Chromatin-bound proteome of S-phase sml1Δ budding yeast (Saccharomyces cerevisiae) without hydroxyurea (1 to 330 of 4628)

Budding yeast cells lacking SML1, an inhibitor of ribonucleotide reductase, were arrested in G1 with alpha-factor and released into S phase without hydroxyurea. Chromatin was isolated by spheroplasting, sucrose-gradient fractionation and ultracentrifugation in the presence of formaldehyde, then treated with RNase and washed with urea and SDS buffers. The resulting chromatin-associated proteome (the chromatome) serves as the unstressed reference for replication-stress experiments.

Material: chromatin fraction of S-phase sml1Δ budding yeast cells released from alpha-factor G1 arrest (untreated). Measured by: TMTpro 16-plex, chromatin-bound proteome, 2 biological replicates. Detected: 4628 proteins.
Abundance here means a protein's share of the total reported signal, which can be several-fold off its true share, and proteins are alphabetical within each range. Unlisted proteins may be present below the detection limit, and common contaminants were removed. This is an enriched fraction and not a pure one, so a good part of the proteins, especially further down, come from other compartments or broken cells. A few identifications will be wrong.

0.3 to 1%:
* HTB1, Histone H2B.1 [P02293] [known location: nucleus and chromosome]
* ISW1, ISWI chromatin-remodeling complex ATPase ISW1 [P38144] [known location: nucleus]
* RPA190, DNA-directed RNA polymerase I subunit RPA190 [P10964] [known location: nucleus and nucleolus]
* RRP5, rRNA biogenesis protein RRP5 [Q05022] [known location: nucleus and nucleolus]
* STH1, Nuclear protein STH1/NPS1 [P32597] [known location: nucleus]
* TEF1, Elongation factor 1-alpha [P02994] [known location: cytoplasm and cytoskeleton]
* TOP2, DNA topoisomerase 2 [P06786] [known location: nucleus]
* TY1B-ER1, Transposon Ty1-ER1 Gag-Pol polyprotein [Q03612] [known location: cytoplasm and nucleus]

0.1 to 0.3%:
* ABF2, ARS-binding factor 2, mitochondrial [Q02486] [known location: mitochondrion and nucleus]
* ACC1, Acetyl-CoA carboxylase [Q00955] [known location: cytoplasm and endoplasmic reticulum]
* ACO1, Aconitate hydratase, mitochondrial [P19414] [known location: mitochondrion and cytoplasm]
* ADH1, (P00330) Alcohol dehydrogenase 1 [CON_ADH1_YEAST]
* ARP4, Actin-related protein 4 [P80428] [known location: nucleus]
* ARP5, Actin-related protein 5 [P53946] [known location: nucleus]
* ARP7, Actin-related protein 7 [Q12406] [known location: nucleus]
* ARP8, Actin-like protein ARP8 [Q12386] [known location: nucleus and cytoplasm]
* BDF1, Bromodomain-containing factor 1 [P35817] [known location: nucleus]
* BFR1, Nuclear segregation protein BFR1 [P38934]
* BMS1, Ribosome biogenesis protein BMS1 [Q08965] [known location: cytoplasm and nucleus]
* CBF5, H/ACA ribonucleoprotein complex subunit CBF5 [P33322] [known location: nucleus and nucleolus]
* CDC19, Pyruvate kinase 1 [P00549]
* CHD1, Chromo domain-containing protein 1 [P32657] [known location: nucleus]
* CTR9, RNA polymerase-associated protein CTR9 [P89105] [known location: nucleus and nucleoplasm]
* DED1, ATP-dependent RNA helicase DED1 [P06634] [known location: cytoplasm]
* DIP2, U3 small nucleolar RNA-associated protein 12 [Q12220] [known location: nucleus and nucleolus]
* EFT1, Elongation factor 2 [P32324] [known location: cytoplasm]
* ENO2, Enolase 2 [P00925] [known location: cytoplasm]
* FAS1, Fatty acid synthase subunit beta [P07149]
* FAS2, Fatty acid synthase subunit alpha [P19097]
* FKS1, 1,3-beta-glucan synthase component FKS1 [P38631] [known location: mitochondrion and cell membrane]
* GCN1, eIF-2-alpha kinase activator GCN1 [P33892] [known location: cytoplasm]
* GPM1, Phosphoglycerate mutase 1 [P00950] [known location: cytoplasm and mitochondrion]
* HHF1, Histone H4 [P02309] [known location: nucleus and chromosome]
* HHT1, Histone H3 [P61830] [known location: nucleus and chromosome]
* HSC82, ATP-dependent molecular chaperone HSC82 [P15108] [known location: cytoplasm and mitochondrion]
* HTA1, Histone H2A.1 [P04911] [known location: nucleus and chromosome]
* INO80, Chromatin-remodeling ATPase INO80 [P53115] [known location: nucleus]
* IOC3, ISWI one complex protein 3 [P43596] [known location: nucleus]
* IRC20, Uncharacterized ATP-dependent helicase IRC20 [Q06554] [known location: nucleus]
* IRR1, Cohesin subunit SCC3 [P40541] [known location: nucleus and chromosome]
* ISW2, ISWI chromatin-remodeling complex ATPase ISW2 [Q08773] [known location: nucleus]
* ITC1, Imitation switch two complex protein 1 [P53125] [known location: nucleus]
* KAR3, Kinesin-like protein KAR3 [P17119] [known location: cytoplasm and cytoskeleton]
* KRE33, RNA cytidine acetyltransferase [P53914] [known location: nucleus and nucleolus]
* LSP1, Sphingolipid long chain base-responsive protein LSP1 [Q12230] [known location: cytoplasm and cell cortex]
* MAK21, Ribosome biogenesis protein MAK21 [Q12176] [known location: nucleus and nucleolus]
* MCM3, DNA replication licensing factor MCM3 [P24279] [known location: nucleus]
* MCM4, DNA replication licensing factor MCM4 [P30665] [known location: nucleus]
* MCM6, DNA replication licensing factor MCM6 [P53091] [known location: nucleus]
* MCM7, DNA replication licensing factor MCM7 [P38132] [known location: cytoplasm and nucleus]
* MDJ1, DnaJ homolog 1, mitochondrial [P35191] [known location: mitochondrion]
* MDN1, Midasin [Q12019] [known location: nucleus and nucleolus]
* MET6, 5-methyltetrahydropteroyltriglutamate--homocysteine methyltransferase [P05694]
* MLP1, Protein MLP1 [Q02455] [known location: nucleus and nuclear pore complex]
* MLP2, Protein MLP2 [P40457] [known location: nucleus and cytoplasm]
* MOT1, TATA-binding protein-associated factor MOT1 [P32333] [known location: mitochondrion and nucleus]
* MRC1, Mediator of replication checkpoint protein 1 [P25588] [known location: nucleus]
* MRD1, Multiple RNA-binding domain-containing protein 1 [Q06106] [known location: nucleus]
* MSH2, DNA mismatch repair protein MSH2 [P25847] [known location: nucleus]
* MSH6, DNA mismatch repair protein MSH6 [Q03834] [known location: nucleus]
* NAN1, NET1-associated nuclear protein 1 [Q02931] [known location: nucleus and nucleolus]
* NET1, Nucleolar protein NET1 [P47035] [known location: nucleus and nucleolus]
* NIC96, Nucleoporin NIC96 [P34077] [known location: nucleus and nuclear pore complex]
* NOG2, Nucleolar GTP-binding protein 2 [P53742] [known location: nucleus and nucleolus]
* NOP1, rRNA 2'-O-methyltransferase fibrillarin [P15646] [known location: nucleus and nucleolus]
* NOP4, Nucleolar protein 4 [P37838] [known location: nucleus and nucleolus]
* NOP56, Nucleolar protein 56 [Q12460] [known location: nucleus and nucleolus]
* NOP58, Nucleolar protein 58 [Q12499] [known location: nucleus and nucleolus]
* NUM1, Nuclear migration protein NUM1 [Q00402] [known location: bud tip]
* NUP157, Nucleoporin NUP157 [P40064] [known location: nucleus and nuclear pore complex]
* NUP170, Nucleoporin NUP170 [P38181] [known location: nucleus and nuclear pore complex]
* NUP188, Nucleoporin NUP188 [P52593] [known location: nucleus and nuclear pore complex]
* PAB1, Polyadenylate-binding protein, cytoplasmic and nuclear [P04147] [known location: cytoplasm and nucleus]
* PDC1, Pyruvate decarboxylase isozyme 1 [P06169] [known location: cytoplasm and nucleus]
* PDS5, Sister chromatid cohesion protein PDS5 [Q04264] [known location: nucleus]
* PGK1, Phosphoglycerate kinase [P00560] [known location: cytoplasm and mitochondrion]
* PIL1, Sphingolipid long chain base-responsive protein PIL1 [P53252] [known location: lipid droplet]
* POB3, FACT complex subunit POB3 [Q04636] [known location: nucleus and chromosome]
* POL1, DNA polymerase alpha catalytic subunit A [P13382] [known location: nucleus]
* PRP43, Pre-mRNA-splicing factor ATP-dependent RNA helicase PRP43 [P53131] [known location: nucleus]
* PWP2, Periodic tryptophan protein 2 [P25635] [known location: nucleus and nucleolus]
* RAP1, DNA-binding protein RAP1 [P11938] [known location: nucleus and chromosome]
* RET1, DNA-directed RNA polymerase III subunit RPC2 [P22276] [known location: nucleus]
* RFA1, Replication factor A protein 1 [P22336] [known location: nucleus]
* RPA135, DNA-directed RNA polymerase I subunit RPA135 [P22138] [known location: nucleus and nucleolus]
* RPB2, DNA-directed RNA polymerase II subunit RPB2 [P08518] [known location: nucleus]
* RPG1, Eukaryotic translation initiation factor 3 subunit A [P38249] [known location: cytoplasm]
* RPL10, Large ribosomal subunit protein uL16 [P41805] [known location: cytoplasm]
* RPL11B, Large ribosomal subunit protein uL5B [Q3E757] [known location: cytoplasm and nucleus]
* RPL24A, Large ribosomal subunit protein eL24A [P04449] [known location: cytoplasm]
* RPL2B, Large ribosomal subunit protein uL2B [P0CX46] [known location: cytoplasm]
* RPL3, Large ribosomal subunit protein uL3 [P14126] [known location: cytoplasm]
* RPL4A, Large ribosomal subunit protein uL4A [P10664] [known location: cytoplasm and nucleus]
* RPL5, Large ribosomal subunit protein uL18 [P26321] [known location: cytoplasm and nucleus]
* RPL8B, Large ribosomal subunit protein eL8B [P29453] [known location: cytoplasm]
* RPL9A, Large ribosomal subunit protein uL6A [P05738] [known location: cytoplasm]
* RPO21, DNA-directed RNA polymerase II subunit RPB1 [P04050] [known location: nucleus]
* RPO31, DNA-directed RNA polymerase III subunit RPC1 [P04051] [known location: nucleus]
* RPS14A, Small ribosomal subunit protein uS11A [P06367] [known location: cytoplasm and nucleus]
* RPS18A, Small ribosomal subunit protein uS13A [P0CX55] [known location: cytoplasm]
* RPS1B, Small ribosomal subunit protein eS1B [P23248] [known location: cytoplasm]
* RPS3, Small ribosomal subunit protein uS3 [P05750] [known location: cytoplasm]
* RPS31, Ubiquitin-ribosomal protein eS31 fusion protein [P05759] [known location: cytoplasm and nucleus]
* RPS4A, Small ribosomal subunit protein eS4A [P0CX35] [known location: cytoplasm]
* RPS6B, Small ribosomal subunit protein eS6B [P0CX38] [known location: cytoplasm and nucleus]
* RPS9B, Small ribosomal subunit protein uS4B [P05755] [known location: cytoplasm and nucleus]
* RRP12, Ribosomal RNA-processing protein 12 [Q12754] [known location: cytoplasm and nucleus]
* RSC2, Chromatin structure-remodeling complex subunit RSC2 [Q06488] [known location: nucleus]
* RSC3, Chromatin structure-remodeling complex protein RSC3 [Q06639] [known location: nucleus]
* RSC30, Chromatin structure-remodeling complex protein RSC30 [P38781] [known location: nucleus]
* RSC4, Chromatin structure-remodeling complex subunit RSC4 [Q02206] [known location: nucleus]
* RSC58, Chromatin structure-remodeling complex protein RSC58 [Q07979] [known location: nucleus]
* RSC6, Chromatin structure-remodeling complex protein RSC6 [P25632] [known location: nucleus]
* RSC8, Chromatin structure-remodeling complex protein RSC8 [P43609] [known location: nucleus]
* RSC9, Chromatin structure-remodeling complex subunit RSC9 [Q03124] [known location: nucleus]
* RVB1, RuvB-like protein 1 [Q03940] [known location: nucleus]
* RVB2, RuvB-like protein 2 [Q12464] [known location: nucleus and nucleoplasm]
* SAS10, Something about silencing protein 10 [Q12136] [known location: nucleus and nucleolus]
* SCP160, Protein SCP160 [P06105] [known location: endoplasmic reticulum and nucleus]
* SEN1, Helicase SEN1 [Q00416] [known location: nucleus]
* SIN3, Transcriptional regulatory protein SIN3 [P22579] [known location: nucleus]
* SIR3, Regulatory protein SIR3 [P06701] [known location: nucleus]
* SIR4, Regulatory protein SIR4 [P11978] [known location: nucleus]
* SMC1, Structural maintenance of chromosomes protein 1 [P32908] [known location: nucleus and chromosome]
* SMC2, Structural maintenance of chromosomes protein 2 [P38989] [known location: nucleus and cytoplasm]
* SMC3, Structural maintenance of chromosomes protein 3 [P47037] [known location: nucleus and chromosome]
* SMC4, Structural maintenance of chromosomes protein 4 [Q12267] [known location: nucleus and cytoplasm]
* SPC110, Spindle pole body component 110 [P32380] [known location: nucleus and cytoplasm]
* SPT16, FACT complex subunit SPT16 [P32558] [known location: nucleus and chromosome]
* SPT5, Transcription elongation factor SPT5 [P27692] [known location: nucleus and mitochondrion]
* SPT6, Transcription elongation factor SPT6 [P23615] [known location: nucleus and chromosome]
* SPT7, SAGA complex subunit SPT7 [P35177] [known location: nucleus]
* SSA1, Heat shock protein SSA1 [P10591] [known location: cytoplasm and secreted]
* SSB1, Ribosome-associated molecular chaperone SSB1 [P11484] [known location: cytoplasm]
* SSC1, Import motor subunit, mitochondrial [P0CS90] [known location: mitochondrion]
* SST2, Protein SST2 [P11972]
* SUM1, Suppressor of mar1-1 protein [P46676] [known location: nucleus]
* SWI6, Regulatory protein SWI6 [P09959] [known location: nucleus and cytoplasm]
* SWR1, Helicase SWR1 [Q05471] [known location: nucleus]
* TAF1, Transcription initiation factor TFIID subunit 1 [P46677] [known location: nucleus]
* TAF12, SAGA complex/transcription factor TFIID complex subunit TAF12 [Q03761] [known location: nucleus]
* TAF2, Transcription initiation factor TFIID subunit 2 [P23255] [known location: nucleus]
* TAF5, SAGA complex/transcription factor TFIID complex subunit TAF5 [P38129] [known location: nucleus]
* TDH3, Glyceraldehyde-3-phosphate dehydrogenase 3 [P00359] [known location: cytoplasm and mitochondrion]
* TFC3, Transcription factor tau 138 kDa subunit [P34111] [known location: nucleus and mitochondrion]
* TIF1, ATP-dependent RNA helicase eIF4A [P10081] [known location: cytoplasm]
* TOF1, Topoisomerase 1-associated factor 1 [P53840] [known location: nucleus]
* TOM1, E3 ubiquitin-protein ligase TOM1 [Q03280] [known location: nucleus and nucleolus]
* TOP1, DNA topoisomerase 1 [P04786] [known location: nucleus and nucleolus]
* TRA1, SAGA complex/NuA4 acetyltransferase complex subunit TRA1 [P38811] [known location: nucleus]
* TY2B-C, Transposon Ty2-C Gag-Pol polyprotein [P25384] [known location: cytoplasm and nucleus]
* TY3B-G, Transposon Ty3-G Gag-Pol polyprotein [Q99315] [known location: cytoplasm and nucleus]
* ULS1, ATP-dependent helicase ULS1 [Q08562] [known location: nucleus]
* URA2, Multifunctional protein URA2 [P07259] [known location: cytoplasm]
* URB1, Nucleolar pre-ribosomal-associated protein 1 [P34241] [known location: nucleus and nucleolus]
* UTP10, U3 small nucleolar RNA-associated protein 10 [P42945] [known location: nucleus and nucleolus]
* UTP20, U3 small nucleolar RNA-associated protein 20 [P35194] [known location: cytoplasm and nucleus]
* UTP22, U3 small nucleolar RNA-associated protein 22 [P53254] [known location: nucleus and nucleolus]
* UTP4, U3 small nucleolar RNA-associated protein 4 [Q06679] [known location: nucleus and nucleolus]
* UTP6, U3 small nucleolar RNA-associated protein 6 [Q02354] [known location: nucleus and nucleolus]
* VMA1, V-type proton ATPase catalytic subunit A [P17255] [known location: vacuole]
* VMA2, V-type proton ATPase subunit B [P16140] [known location: vacuole]
* VPS1, Vacuolar protein sorting-associated protein 1 [P21576] [known location: cytoplasm and cytoskeleton]
* XRN1, 5'-3' exoribonuclease 1 [P22147] [known location: cytoplasm and perinuclear region]
* YDJ1, Mitochondrial protein import protein MAS5 [P25491] [known location: cytoplasm and perinuclear region]
* YEF3, Elongation factor 3A [P16521] [known location: cytoplasm and cytosol]
* YGR130C, Uncharacterized protein YGR130C [P53278]
* YRF1-3, Y' element ATP-dependent helicase protein 1 copy 3 [P0CX14]
* YTA7, ATPase histone chaperone YTA7 [P40340] [known location: chromosome and centromere]

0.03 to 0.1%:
* ABF1, ARS-binding factor 1 [P14164] [known location: nucleus]
* ACT1, Actin [P60010] [known location: cytoplasm and cytoskeleton]
* ADR1, Regulatory protein ADR1 [P07248] [known location: nucleus]
* ALA1, Alanine--tRNA ligase, mitochondrial [P40825] [known location: cytoplasm and mitochondrion]
* ARG5,6, Protein ARG5,6, mitochondrial [Q01217] [known location: mitochondrion]
* ARO1, Pentafunctional AROM polypeptide [P08566] [known location: cytoplasm]
* ARP9, Actin-like protein ARP9 [Q05123] [known location: nucleus]
* ASC1, Small ribosomal subunit protein RACK1 [P38011] [known location: cytoplasm]
* ASN1, Asparagine synthetase [glutamine-hydrolyzing] 1 [P49089]
* BCY1, cAMP-dependent protein kinase regulatory subunit [P07278] [known location: cytoplasm and nucleus]
* BEM2, GTPase-activating protein BEM2/IPL2 [P39960]
* CDC39, General negative regulator of transcription subunit 1 [P25655] [known location: cytoplasm and nucleus]
* CDC48, Cell division control protein 48 [P25694] [known location: microsome and endoplasmic reticulum]
* CDC60, Leucine--tRNA ligase, cytoplasmic [P26637] [known location: cytoplasm]
* CHC1, Clathrin heavy chain [P22137] [known location: cytoplasmic vesicle membrane and membrane]
* CIC1, Proteasome-interacting protein CIC1 [P38779] [known location: nucleus and nucleolus]
* CLU1, Clustered mitochondria protein 1 [Q03690] [known location: cytoplasm]
* CNM67, Chaotic nuclear migration protein 67 [P53865] [known location: cytoplasm and cytoskeleton]
* CPA2, Carbamoyl phosphate synthase arginine-specific large chain [P03965] [known location: cytoplasm]
* DBP3, ATP-dependent RNA helicase DBP3 [P20447] [known location: nucleus and nucleolus]
* DPS1, Aspartate--tRNA ligase, cytoplasmic [P04802] [known location: cytoplasm]
* EBP2, rRNA-processing protein EBP2 [P36049] [known location: nucleus and nucleolus]
* ECM16, Probable ATP-dependent RNA helicase DHR1 [Q04217] [known location: nucleus and nucleolus]
* ETT1, Enhancer of translation termination 1 [Q08421] [known location: nucleus]
* FBA1, Fructose-bisphosphate aldolase [P14540]
* FUN30, ATP-dependent helicase FUN30 [P31380] [known location: nucleus and chromosome]
* gag, (P32503) Major capsid protein [CON_GAG_SCVLA]
* GFA1, Glutamine--fructose-6-phosphate aminotransferase [isomerizing] [P14742]
* GLT1, Glutamate synthase [NADH] [Q12680]
* GND1, 6-phosphogluconate dehydrogenase, decarboxylating 1 [P38720] [known location: cytoplasm]
* GUS1, Glutamate--tRNA ligase, cytoplasmic [P46655] [known location: cytoplasm and mitochondrion]
* HAP1, Heme-responsive zinc finger transcription factor HAP1 [P0CE41] [known location: nucleus]
* HAS1, ATP-dependent RNA helicase HAS1 [Q03532] [known location: nucleus and nucleolus]
* HHO1, Histone H1 [P53551] [known location: nucleus and chromosome]
* HIR3, Histone transcription regulator 3 [P47171] [known location: nucleus and chromosome]
* HMO1, High mobility group protein 1 [Q03973] [known location: nucleus and nucleolus]
* HOS3, Histone deacetylase HOS3 [Q02959] [known location: nucleus]
* HSP104, Heat shock protein 104 [P31539] [known location: cytoplasm and nucleus]
* IDP1, Isocitrate dehydrogenase [NADP], mitochondrial [P21954] [known location: mitochondrion]
* IES1, Ino eighty subunit 1 [P43579] [known location: nucleus]
* ILS1, Isoleucine--tRNA ligase, cytoplasmic [P09436] [known location: cytoplasm]
* ILV2, Acetolactate synthase catalytic subunit, mitochondrial [P07342] [known location: mitochondrion]
* ILV5, Ketol-acid reductoisomerase, mitochondrial [P06168] [known location: mitochondrion]
* IOC2, ISWI one complex protein 2 [Q12072] [known location: nucleus]
* IOC4, ISWI one complex protein 4 [Q04213] [known location: nucleus]
* KAP123, Importin subunit beta-4 [P40069] [known location: cytoplasm and nucleus]
* KRI1, Protein KRI1 [P42846] [known location: nucleus and nucleolus]
* KRR1, KRR1 small subunit processome component [P25586] [known location: nucleus and nucleolus]
* KRS1, Lysine--tRNA ligase, cytoplasmic [P15180] [known location: cytoplasm]
* LEU1, 3-isopropylmalate dehydratase [P07264]
* LOS1, Exportin-T [P33418] [known location: nucleus and cytoplasm]
* LYS2, L-2-aminoadipate reductase [P07702]
* MBP1, Transcription factor MBP1 [P39678] [known location: nucleus]
* MCM2, DNA replication licensing factor MCM2 [P29469] [known location: nucleus]
* MCM5, Minichromosome maintenance protein 5 [P29496] [known location: nucleus]
* MET5, Sulfite reductase [NADPH] subunit beta [P47169] [known location: cytoplasm]
* MPP10, U3 small nucleolar RNA-associated protein MPP10 [P47083] [known location: nucleus and nucleolus]
* MSS116, ATP-dependent RNA helicase MSS116, mitochondrial [P15424] [known location: mitochondrion]
* MTR4, ATP-dependent RNA helicase DOB1 [P47047] [known location: nucleus]
* MYO2, Myosin-2 [P19524] [known location: bud neck and bud tip]
* NIP1, Eukaryotic translation initiation factor 3 subunit C [P32497] [known location: cytoplasm]
* NOC2, Nucleolar complex protein 2 [P39744] [known location: nucleus and nucleolus]
* NOP12, Nucleolar protein 12 [Q08208] [known location: nucleus and nucleolus]
* NOP13, Nucleolar protein 13 [P53883] [known location: nucleus and nucleolus]
* NOP14, Nucleolar complex protein 14 [Q99207] [known location: nucleus and nucleolus]
* NOP53, Ribosome biogenesis protein NOP53 [Q12080] [known location: nucleus and nucleolus]
* NOP7, Pescadillo homolog [P53261] [known location: nucleus and nucleolus]
* NOP9, Nucleolar protein 9 [P47077] [known location: nucleus and nucleolus]
* NPL6, Chromatin structure-remodeling complex subunit RSC7 [P32832] [known location: nucleus]
* NSP1, Nucleoporin NSP1 [P14907] [known location: nucleus and nuclear pore complex]
* NUG1, Nuclear GTP-binding protein NUG1 [P40010] [known location: nucleus]
* NUP145, Nucleoporin NUP145 [P49687] [known location: nucleus and nuclear pore complex]
* NUP192, Nucleoporin NUP192 [P47054] [known location: nucleus and nuclear pore complex]
* ORC1, Origin recognition complex subunit 1 [P54784] [known location: nucleus]
* ORC3, Origin recognition complex subunit 3 [P54790] [known location: nucleus]
* PDR5, Pleiotropic ABC efflux transporter of multiple drugs [P33302] [known location: cell membrane]
* PFK1, ATP-dependent 6-phosphofructokinase subunit alpha [P16861] [known location: cytoplasm and mitochondrion]
* PFK2, ATP-dependent 6-phosphofructokinase subunit beta [P16862] [known location: cytoplasm and mitochondrion]
* PGI1, Glucose-6-phosphate isomerase [P12709] [known location: cytoplasm and cytosol]
* PMS1, DNA mismatch repair protein PMS1 [P14242] [known location: nucleus]
* POL2, DNA polymerase epsilon catalytic subunit A [P21951] [known location: nucleus]
* POM152, Nucleoporin POM152 [P39685] [known location: nucleus and nuclear pore complex]
* PRI1, DNA primase small subunit [P10363]
* PRT1, Eukaryotic translation initiation factor 3 subunit B [P06103] [known location: cytoplasm]
* PUF6, Pumilio homology domain family member 6 [Q04373] [known location: bud tip and nucleus]
* PYC2, Pyruvate carboxylase 2 [P32327] [known location: cytoplasm]
* RAD2, DNA repair protein RAD2 [P07276] [known location: nucleus]
* RAD5, DNA repair protein RAD5 [P32849] [known location: cytoplasm and nucleus]
* RAD9, DNA repair protein RAD9 [P14737] [known location: nucleus]
* RCO1, Transcriptional regulatory protein RCO1 [Q04779] [known location: nucleus]
* REB1, DNA-binding protein REB1 [P21538] [known location: nucleus]
* RIF1, Telomere length regulator protein RIF1 [P29539] [known location: nucleus and chromosome]
* RIX7, Ribosome biogenesis ATPase RIX7 [Q07844] [known location: nucleus and nucleolus]
* RLF2, Chromatin assembly factor 1 subunit A [Q12495] [known location: nucleus]
* RPA49, DNA-directed RNA polymerase I subunit RPA49 [Q01080] [known location: nucleus and nucleolus]
* RPL12A, Large ribosomal subunit protein uL11A [P0CX53] [known location: cytoplasm]
* RPL14B, Large ribosomal subunit protein eL14B [P38754] [known location: cytoplasm]
* RPL15A, Large ribosomal subunit protein eL15A [P05748] [known location: cytoplasm]
* RPL16B, Large ribosomal subunit protein uL13B [P26785] [known location: cytoplasm]
* RPL17A, Large ribosomal subunit protein uL22A [P05740] [known location: cytoplasm]
* RPL18A, Large ribosomal subunit protein eL18A [P0CX49] [known location: cytoplasm]
* RPL19B, Large ribosomal subunit protein eL19 [P0CX83] [known location: cytoplasm]
* RPL1A, Large ribosomal subunit protein uL1A [P0CX43] [known location: cytoplasm]
* RPL23A, Large ribosomal subunit protein uL14A [P0CX41] [known location: cytoplasm]
* RPL27A, Large ribosomal subunit protein eL27A [P0C2H6] [known location: cytoplasm]
* RPL28, Large ribosomal subunit protein uL15 [P02406] [known location: cytoplasm]
* RPL7A, Large ribosomal subunit protein uL30A [P05737] [known location: cytoplasm]
* RPP0, Large ribosomal subunit protein uL10 [P05317] [known location: cytoplasm]
* RPS11B, Small ribosomal subunit protein uS17B [P0CX48] [known location: cytoplasm]
* RPS13, Small ribosomal subunit protein uS15 [P05756] [known location: cytoplasm]
* RPS16B, Small ribosomal subunit protein uS9B [P0CX52] [known location: cytoplasm]
* RPS17B, Small ribosomal subunit protein eS17B [P14127] [known location: cytoplasm]
* RPS2, Small ribosomal subunit protein uS5 [P25443] [known location: cytoplasm and nucleus]
* RPS23B, Small ribosomal subunit protein uS12B [P0CX30] [known location: cytoplasm]
* RPS24A, Small ribosomal subunit protein eS24A [P0CX31] [known location: cytoplasm]
* RPS5, Small ribosomal subunit protein uS7 [P26783] [known location: cytoplasm]
* RPS7B, Small ribosomal subunit protein eS7B [P48164] [known location: cytoplasm and nucleus]
* RRP9, Ribosomal RNA-processing protein 9 [Q06506] [known location: nucleus and nucleolus]
* RSC1, Chromatin structure-remodeling complex subunit RSC1 [P53236] [known location: nucleus]
* SAH1, Adenosylhomocysteinase [P39954]
* SAM1, S-adenosylmethionine synthase 1 [P10659]
* SDA1, Protein SDA1 [P53313] [known location: nucleus and nucleolus]
* SEC53, Phosphomannomutase [P07283] [known location: cytoplasm]
* SES1, Serine--tRNA ligase, cytoplasmic [P07284] [known location: cytoplasm and cytosol]
* SNF2, Transcription regulatory protein SNF2 [P22082] [known location: nucleus]
* SOF1, Protein SOF1 [P33750] [known location: nucleus and nucleolus]
* SPC42, Spindle pole body component SPC42 [P36094] [known location: nucleus and cytoplasm]
* SPN1, Transcription factor SPN1 [Q06505] [known location: nucleus]
* SRM1, Guanine nucleotide exchange factor SRM1 [P21827] [known location: nucleus]
* SRO9, RNA-binding protein SRO9 [P25567] [known location: cytoplasm]
* SRP72, Signal recognition particle subunit SRP72 [P38688] [known location: cytoplasm and endoplasmic reticulum]
* SSE1, Heat shock protein homolog SSE1 [P32589] [known location: cytoplasm]
* SUP35, Eukaryotic peptide chain release factor GTP-binding subunit [P05453] [known location: cytoplasm]
* SUP45, Eukaryotic peptide chain release factor subunit 1 [P12385] [known location: cytoplasm]
* SWC3, SWR1-complex protein 3 [P31376] [known location: nucleus]
* SWC4, SWR1-complex protein 4 [P53201] [known location: nucleus]
* SWI1, SWI/SNF chromatin-remodeling complex subunit SWI1 [P09547] [known location: nucleus]
* SWI3, SWI/SNF complex subunit SWI3 [P32591] [known location: nucleus]
* SWI4, Regulatory protein SWI4 [P25302]
* TAO3, Cell morphogenesis protein PAG1 [P40468]
* TEA1, TY1 enhancer activator [P47988] [known location: nucleus]
* TFB1, General transcription and DNA repair factor IIH subunit TFB1 [P32776] [known location: nucleus]
* TFC4, Transcription factor tau 131 kDa subunit [P33339] [known location: nucleus]
* THS1, Threonine--tRNA ligase, cytoplasmic [P04801] [known location: cytoplasm]
* TKL1, Transketolase 1 [P23254]
* TOR1, Serine/threonine-protein kinase TOR1 [P35169] [known location: cell membrane and vacuole]
* URB2, Nucleolar pre-ribosomal-associated protein 2 [P47108] [known location: nucleus and nucleolus]
* UTP14, U3 small nucleolar RNA-associated protein 14 [Q04500] [known location: nucleus and nucleolus]
* UTP21, U3 small nucleolar RNA-associated protein 21 [Q06078] [known location: nucleus and nucleolus]
* UTP7, U3 small nucleolar RNA-associated protein 7 [P40055] [known location: nucleus and nucleolus]
* UTP8, U3 small nucleolar RNA-associated protein 8 [P53276] [known location: nucleus and nucleolus]
* VAS1, Valine--tRNA ligase, mitochondrial [P07806] [known location: cytoplasm and mitochondrion]
* VID27, Vacuolar import and degradation protein 27 [P40157] [known location: cytoplasm]
* VIP1, Inositol hexakisphosphate and diphosphoinositol-pentakisphosphate kinase [Q06685] [known location: cytoplasm and cytoskeleton]
* VPS13, Intermembrane lipid transfer protein VPS13 [Q07878] [known location: endosome membrane and mitochondrion]
* VPS72, Vacuolar protein sorting-associated protein 72 [Q03388] [known location: nucleus]
* YCS4, Condensin complex subunit 1 [Q06156] [known location: nucleus and chromosome]
* YDR341C, Arginine--tRNA ligase, cytoplasmic [Q05506] [known location: cytoplasm and cytosol]
* YHB1, Flavohemoprotein [P39676] [known location: cytoplasm]
* YHR020W, Putative proline--tRNA ligase YHR020W [P38708]
* YRA1, RNA annealing protein YRA1 [Q12159] [known location: nucleus]

The most abundant proteins include core histones, chromatin remodellers (ISW1, STH1, CHD1, INO80, RSC8), cohesin subunits SMC1 and SMC3, topoisomerases I and II, the FACT subunit SPT16, and large subunits of RNA polymerases I and II, alongside nucleolar rRNA-processing factors and the nuclear-basket proteins MLP1 and MLP2. Very abundant cytoplasmic proteins such as translation elongation factors, glycolytic enzymes, chaperones and ribosomal proteins also rank highly. This is typical carryover in a crude chromatin preparation and does not show that they bind chromatin. Values are each protein's share of the total signal in the sample, not absolute amounts.